== SAOUHSC_00192, Coagulase, Staphylococcus aureus ==

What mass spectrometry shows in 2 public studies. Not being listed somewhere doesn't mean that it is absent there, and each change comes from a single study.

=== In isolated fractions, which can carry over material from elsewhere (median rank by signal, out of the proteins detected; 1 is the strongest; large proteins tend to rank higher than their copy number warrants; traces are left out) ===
- cultured cells, culture medium; rank 110 of 580 (1 study)

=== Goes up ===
- Staphylococcus aureus USA300 JE2 strains grown in Mueller-Hinton broth; monensin-resistant mutant 1 vs susceptible parent strain: 1.5× (n=2)
- Staphylococcus aureus USA300 JE2 strains grown in Mueller-Hinton broth; monensin-resistant mutant 2 vs susceptible parent strain: 1.8× (n=2)
- Staphylococcus aureus USA300 JE2 strains grown in Mueller-Hinton broth; monensin-resistant mutant 3 vs susceptible parent strain: 1.9× (n=2)
- Staphylococcus aureus USA300 JE2 strains grown in Mueller-Hinton broth; monensin-resistant mutant 4 vs susceptible parent strain: 1.4× (n=2)

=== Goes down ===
- culture supernatant of Staphylococcus aureus NCTC 8325 cells; sorafenib (1.5 µM) vs DMSO: 3× (n=4)